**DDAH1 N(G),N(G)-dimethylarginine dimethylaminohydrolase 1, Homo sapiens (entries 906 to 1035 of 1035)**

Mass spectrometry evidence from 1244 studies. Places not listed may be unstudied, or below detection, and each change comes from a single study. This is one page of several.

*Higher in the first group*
MZ1-resistant vs parental, in human SUM159 breast cancer cells: 4.2x (n=4)
semantic dementia vs non-demented controls, in laser-microdissected grey matter of temporal cortex from human post-mortem brain: 1.9x (n=22)
TNF plus cycloheximide (4 h) vs before treatment, in culture supernatant of human THP-1 cells: 3.5x (n=4)
TNF plus cycloheximide (24 h) vs before treatment, in culture supernatant of human THP-1 cells: 2x (n=4)
2% DMSO vs N2B27 medium without DMSO, in human naive pluripotent stem cells differentiated in 2D culture toward trophectoderm: 2.1x
CPSF6 knockdown vs non-silencing control, both at 37 °C, in human U-2 OS osteosarcoma cells: 1.6x (n=4)
etoposide-resistant WERI-ETOR vs parental WERI-RB1, in human WERI-RB1 retinoblastoma cells: 1.6x (n=5)

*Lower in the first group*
Crohn's disease affected area vs control, in ascending colon biopsies from pediatric patients: 1.8x (n=32)
ulcerative colitis affected area vs control, in ascending colon biopsies from pediatric patients: 2.5x (n=30)
development group (neonates and infants) vs children and adults, in brain microvessels isolated from post-mortem human cortex: 6.2x (n=10)
colon tumour vs non-tumour mucosa, in extracellular vesicles isolated from the interstitium of human colon tissue: 4.3x (n=10)
colorectal cancer vs adenoma, in colorectal carcinoma tissue vs colorectal adenoma tissue: 1.7x (n=30)
PIM3 overexpression vs empty vector control, in stably transduced human cultured cells: 1.8x (n=3)
embryoid bodies vs iPSCs, in embryoid bodies differentiated from human hi12 iPSCs vs human hi12 induced pluripotent stem cells: 1.5x (n=3)
DRESS vs healthy skin, in pan-cytokeratin-positive keratinocytes laser-microdissected from FFPE skin biopsies of people: 1.7x (n=5)
toxic epidermal necrolysis vs healthy skin, in pan-cytokeratin-positive keratinocytes laser-microdissected from FFPE skin biopsies of people: 2.1x (n=5)
active eosinophilic esophagitis vs controls without active disease, in esophageal biopsies from people: 3.9x (n=15)
STIL vs FOXJ1-negative epithelium, in laser-microdissected epithelial cells from human fallopian tube lesions and high-grade serous carcinoma: 1.8x (n=8)
invasive carcinoma vs FOXJ1-negative epithelium, in laser-microdissected epithelial cells from human fallopian tube lesions and high-grade serous carcinoma: 4.6x (n=6)
MG132 vs DMSO in complete medium, in human HEK293T cells: 1.6x (n=4)
MG132 vs DMSO in cysteine-free medium, in human HEK293T cells: 1.9x (n=4)
50 µM mitragynine (24 h) vs DMSO vehicle, in human HT-29 colorectal adenocarcinoma cells: 2.3x (n=5)
MERS-CoV infection (24 h) vs mock, in human Huh7 hepatoma cells: 1.4x (n=3)
induced hepatocytes vs iPSCs, both control, in induced hepatocytes differentiated from human iPSCs in culture vs human induced pluripotent stem cells: 2.1x (n=5)
day 2 vs day 0 of neuronal differentiation, in H9 human embryonic stem cells differentiating into induced neurons by NGN2 induction: 1.4x (n=2)
day 4 vs day 0 of neuronal differentiation, in H9 human embryonic stem cells differentiating into induced neurons by NGN2 induction: 1.5x (n=2)
iPSC 201B7 vs parental dermal fibroblasts, in human induced pluripotent stem cells 201B7 vs human dermal fibroblasts HDF1388 in culture: 4.7x (n=3)
lesional vs non-lesional skin of psoriasis patients, in laser-microdissected inner epidermis (excluding stratum corneum) of human skin biopsies: 2.1x (n=8)
lesional psoriasis skin vs healthy control skin, in laser-microdissected inner epidermis (excluding stratum corneum) of human skin biopsies: 2.7x (n=8)
JC polyomavirus infection (day 21) vs mock infection, in small extracellular vesicles from the supernatant of human iPSC-derived astrocytes: 1.6x (n=4)
JC polyomavirus infection (day 28) vs mock infection, in small extracellular vesicles from the supernatant of human iPSC-derived astrocytes: 1.9x (n=4)
TNFα and IL-1β stimulation (14 days) vs unstimulated, in small extracellular vesicles from the supernatant of human iPSC-derived astrocytes: 2.5x (n=5)
day 3 of neuronal differentiation vs undifferentiated iPSCs, in human KOLF2.1J iPSCs differentiated into neurons in culture: 2.2x (n=5)
day 3 vs day 0 of doxycycline-induced NGN3 differentiation, in human NGN3-inducible iPSC-derived neurons (NGN3m line) differentiated in culture: 2.9x (n=3)
day 5 vs day 0 of doxycycline-induced NGN3 differentiation, in human NGN3-inducible iPSC-derived neurons (NGN3m line) differentiated in culture: 3.6x (n=3)
HSV-1 (MOI 1, 5 days) vs mock infection, in human iPSC-derived (KOLF2.1J) neurons differentiated for 21 days: 2.2x (n=3)
day 4 of differentiation vs day 0 iPSCs, in human Ff-I01 iPSCs differentiated into hepatocyte-like cells in 2D culture: 1.6x (n=2)
day 7 of differentiation vs day 0 iPSCs, in human Ff-I01 iPSCs differentiated into hepatocyte-like cells in 2D culture: 2.4x (n=3)
day 9 of differentiation vs day 0 iPSCs, in human Ff-I01 iPSCs differentiated into hepatocyte-like cells in 2D culture: 1.5x (n=3)
day 11 of differentiation vs day 0 iPSCs, in human Ff-I01 iPSCs differentiated into hepatocyte-like cells in 2D culture: 2.2x (n=3)
day 13 of differentiation vs day 0 iPSCs, in human Ff-I01 iPSCs differentiated into hepatocyte-like cells in 2D culture: 2.2x (n=3)
chromophobe renal cell carcinoma tumour vs adjacent healthy kidney tissue, in adjacent non-tumour kidney tissue from patients with chromophobe renal cell carcinoma: 6.9x (n=10)
differentiation day 3 (72 h) vs proliferating myoblasts (day -1), in immortalized human KM155C25 skeletal muscle satellite cells: 1.3x (n=3)
differentiation day 4 (96 h) vs proliferating myoblasts (day -1), in immortalized human KM155C25 skeletal muscle satellite cells: 1.4x (n=3)
hepatocellular carcinoma tumor vs adjacent non-tumor tissue, in liver tissue from patients with hepatocellular carcinoma: 2.1x (n=124)
lymphocyte-rich hepatocellular carcinoma vs adjacent normal tissue, in formalin-fixed paraffin-embedded liver tissue from patients with hepatocellular carcinoma: 2.4x (n=13)
hepatocellular carcinoma tumor vs adjacent non-tumorous liver, in immune cell-depleted cell pellets (tumor, hepatocyte and stromal cells) from liver tissue of patients with hepatocellular carcinoma: 2.3x (n=29)
severe alcohol-related hepatitis vs healthy liver, in RIPA-soluble protein fraction of human liver tissue: 1.8x (n=11)
lung adenocarcinoma vs matched adjacent normal lung, in surgically resected lung tissue from lung adenocarcinoma patients: 2x (n=22)
lung tumor vs normal tumor-adjacent tissue, in lung tissue of non-small cell lung cancer patients: 2.2x (n=25)
fibrotic uninvolved airways vs non-fibrotic control airways, in airway cells laser-microdissected from human lung tissue sections: 2x (n=6)
fibrotic honeycomb airways vs non-fibrotic control airways, in airway cells laser-microdissected from human lung tissue sections: 2x (n=6)
squamous cell carcinoma vs adenocarcinoma, in early-stage non-small cell lung cancer tumours: 1.9x (n=32)
large cell carcinoma vs adenocarcinoma, in early-stage non-small cell lung cancer tumours: 1.6x (n=22)
squamous cell carcinoma vs adenocarcinoma, in primary non-small cell lung tumours from patients: 3.2x (n=24)
co-culture with MDA-MB-231 cells (24 h, Transwell) vs culture alone, in human MCF7 breast cancer cells: 1.3x (n=3)
hypoxia (1% O2) vs normoxia, in mitochondria isolated from human MCF-7 cells: 5.6x
STARD7 shRNA knockdown vs control shRNA, in human MCF7 breast cancer cells: 1.6x (n=3)
long-term estrogen-deprived (LTED) vs parental, both serum-starved and unstimulated, in human MCF7 breast cancer cells: 1.6x (n=3)
tamoxifen-resistant (TAMR) vs parental, both serum-starved and unstimulated, in human MCF7 breast cancer cells: 2.8x (n=3)
tamoxifen-resistant (TAMR) cells with 4-hydroxytamoxifen vs parental cells in normal medium, in human MCF7 breast cancer cells: 1.9x (n=3)
long-term estrogen deprivation vs parental regular medium, in human MCF7 breast cancer cells: 1.6x (n=3)
IGF1 supplementation vs none, day 5 of differentiation, in primary human myotubes differentiated in culture from skeletal muscle myoblasts in serum-free medium: 1.7x (n=4)
IGF1 supplementation vs none, day 7 of differentiation, in primary human myotubes differentiated in culture from skeletal muscle myoblasts in serum-free medium: 2x (n=4)
IGF1 supplementation vs none, day 8 of differentiation, in primary human myotubes differentiated in culture from skeletal muscle myoblasts in serum-free medium: 1.6x (n=4)
IGF1 supplementation vs none, day 9 of differentiation, in primary human myotubes differentiated in culture from skeletal muscle myoblasts in serum-free medium: 1.9x (n=4); this study has 2 more such comparisons
HPV8-E7 wild type vs empty vector, in culture supernatant of human N/TERT keratinocytes grown on fibronectin: 1.7x (n=6)
acinar cell carcinoma vs normal, in formalin-fixed paraffin-embedded pancreas tissue from people: 2.7x (n=9)
pancreatoblastoma vs normal, in formalin-fixed paraffin-embedded pancreas tissue from people: 3.1x (n=9)
pancreatic ductal adenocarcinoma vs normal, in formalin-fixed paraffin-embedded pancreas tissue from people: 3x (n=9)
vemurafenib-resistant vs vemurafenib-sensitive parental cells, in human RKO colon carcinoma cells: 1.6x (n=7)
long-term endurance training vs untrained, in men, in vastus lateralis skeletal muscle of adult men: 1.6x (n=9)
2 days after wounding vs 1 day after wounding, in full-thickness skin biopsies from leg wounds of healthy older adults: 1.4x (n=14)
7 days after wounding vs 1 day after wounding, in full-thickness skin biopsies from leg wounds of healthy older adults: 2.2x (n=14)
CDS2 knockout vs control sgRNA, in human SK-MEL-2 melanoma cells: 1.8x (n=4)
SW620 vs SW480 cells, in human SW620 colorectal adenocarcinoma cells vs human SW480 colorectal adenocarcinoma cells: 2x (n=3)
GPX1 shRNA knockdown vs non-targeting control shRNA, in human T-5H-FC#1 myxoid liposarcoma model cells transduced with lentiviral shRNA, grown as adherent monolayer cultures: 2.3x (n=3)
Semliki Forest virus infection vs mock, in human THP-1 cells: 2.3x (n=4)
32 °C vs 37 °C in CPSF6 knockdown cells, in human U-2 OS osteosarcoma cells: 1.7x (n=4)

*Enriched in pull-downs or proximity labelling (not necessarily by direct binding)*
anti-CCT3 IP vs mock IgG IP, cytoplasmic fraction, in pull-downs from the cytoplasmic fraction of DSP-crosslinked human HEK293-F cells: quantified only in cytoplasm CCT3 (n=4)

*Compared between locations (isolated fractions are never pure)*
embryonal carcinoma cells vs foreskin fibroblasts, in Homo sapiens: 2.9x lower (n=3)
primary adipocytes vs stromal vascular fraction, in Homo sapiens: 2.5x lower (n=7)
anion exchange late peak vs protein extract, in guanidine-HCl extracts of thoracic aortic aneurysm tissue from patients: 3x lower (n=4)
heparin cation exchange peak vs protein extract, in guanidine-HCl extracts of thoracic aortic aneurysm tissue from patients: 4.8x lower (n=4)
density fraction 4 (endo-lysosomal-enriched EVs) vs fraction 1 (plasma membrane-enriched EVs), in extracellular vesicles isolated by density gradient from postmortem brain tissue of individuals with Alzheimer's disease: 2.1x lower (n=8)
density fraction 7 (mitochondria-enriched EVs) vs fraction 4 (endo-lysosomal-enriched EVs), in extracellular vesicles isolated by density gradient from postmortem brain tissue of individuals with Alzheimer's disease: 1.9x lower (n=8)
density fraction 8 vs fraction 1, in extracellular vesicles isolated by density gradient from postmortem brain tissue of individuals with Alzheimer's disease: 3.6x lower (n=5)
milk fat globule membrane fraction vs intact milk fat globules, in washed milk fat globules from human breast milk: 3.3x lower (n=12)
isolated cerebral vessels vs bulk cortical tissue, in cortical brain tissue of healthy adult humans: 6.3x lower (n=4)
cortical plate vs ventricular zone, in microdissected layers of human developing neocortex: 5.6x lower (n=4, technical repeats)
nucleus vs cytoplasm in mock-infected cells, in Homo sapiens cultured cells: 4x lower (n=4)
cultured fibroblasts vs cultured keratinocytes, in Homo sapiens: 7.8x higher (n=5)
supermeres vs extracellular vesicle pellet, 2D culture, in conditioned medium of human DiFi colorectal cancer cells: 7x higher (n=3)
supermeres vs extracellular vesicle pellet, 3D culture, in conditioned medium of human DiFi colorectal cancer cells: 4.4x higher (n=3)
heavy EVs vs small EVs, in conditioned medium of human DiFi colorectal cancer cells grown in a 3D hollow-fiber bioreactor: quantified only in Small EVs (n=4)
non-vesicular fraction vs small EVs, in conditioned medium of human DiFi colorectal cancer cells grown in a 3D hollow-fiber bioreactor: quantified only in Small EVs (n=4)
dorsal subventricular zone vs cerebral cortex, in formalin-fixed paraffin-embedded mid-gestation human fetal brain tissue (14-16 gestational weeks): 3.2x higher (n=6)
fibroblastic foci vs IPF alveoli, in laser-capture microdissected formalin-fixed lung tissue from humans: 2x lower (n=12)
foreskin fibroblasts vs H9 embryonic stem cells, in Homo sapiens: 1.5x higher (n=3)
foreskin fibroblasts vs HS980 embryonic stem cells, in Homo sapiens: 1.4x higher (n=3)
nuclear vs cytoplasmic fraction, mock-infected, in Homo sapiens foreskin fibroblasts: 2.6x lower (n=3)
HCT116 vs HCT15 cells, both with BSA vehicle, in Homo sapiens: 2.9x lower (n=6)
nuclear fraction vs cytoplasmic fraction, in Homo sapiens HEK293F cells: 6x lower (n=4)
hepatic stellate cells vs hepatocytes, in Homo sapiens: 10x lower (n=3)
HepG2 cells vs PH5CH hepatocytes, in Homo sapiens: 1.9x higher (n=3)
HLE cells vs PH5CH hepatocytes, in Homo sapiens: 2.2x lower (n=3)
HT-29 cells vs iPSCs, in Homo sapiens: 2.8x higher (n=3)
Huh-7 Lunet hepatoma cells vs HEK293 cells, in Homo sapiens: 2.6x higher (n=4)
HUVECs vs iPSCs, in Homo sapiens: 3x higher (n=3)
neurites vs somata, wild-type ZNF804A, in Homo sapiens iPSC-derived cortical neurons: 2.2x higher (n=5)
KURAMOCHI vs OVSAHO cells, in Homo sapiens: 3.8x higher (n=6)
KURAMOCHI vs NIHOVCAR3 cells, in Homo sapiens: 2.9x higher (n=6)
KURAMOCHI vs CAOV3 cells, in Homo sapiens: 1.7x higher (n=6)
CD44-negative GLAST-negative oligodendrocyte-like cells vs CD44-positive GLAST-positive astrocyte-like cells, in sorted cells of the IDH1-mutant astrocytoma-derived line LGG275 after growth factor withdrawal: 1.5x lower (n=3)
liver sinusoidal endothelial cells vs hepatocytes, in Homo sapiens: 3.9x lower (n=3)
nucleus vs whole cell input, in human neural stem cells: 2.8x lower (n=4)
nucleus vs cytosol, in human neural stem cells: 3.5x lower (n=4)
hSYN1::dTomato+ neurons vs SOX2::EGFP+ progenitors at day 60, in Homo sapiens: 1.8x lower (n=3)
hSYN1::dTomato+ neurons vs SOX2::EGFP+ progenitors at day 90, in Homo sapiens: 1.5x lower (n=3)
islets vs exocrine tissue, non-pregnant, in Homo sapiens: 1.6x lower (n=6)
stroma vs tumor epithelium, in Homo sapiens: 1.8x lower (n=15)
large EVs vs small EVs, both from non-demented controls, in Homo sapiens prefrontal cortex: 12x higher (n=3, technical repeats)
RKO cells vs iPSCs, in Homo sapiens: 1.4x higher (n=3)
type II vs type I fibers, before training, in Homo sapiens skeletal muscle: 1.8x higher (n=12)
type II vs type I fibers, before training, in Homo sapiens skeletal muscle: 1.9x higher (n=12)
spinal cord vs cerebral cortex, in formalin-fixed paraffin-embedded mid-gestation human fetal brain tissue (14-16 gestational weeks): 4.3x higher (n=6)
fibroblast-like synoviocytes vs mesenchymal stromal cells, in Homo sapiens: 2.3x higher (n=5)
extracellular vesicles vs whole cell lysate, in Homo sapiens trophectoderm stem cells: 4.5x higher (n=6)
type 2 vs type 1 fibres, before training, in Homo sapiens: 1.6x higher (n=5)
purified myelin vs white matter homogenate, in Homo sapiens white matter: 14x lower (n=2)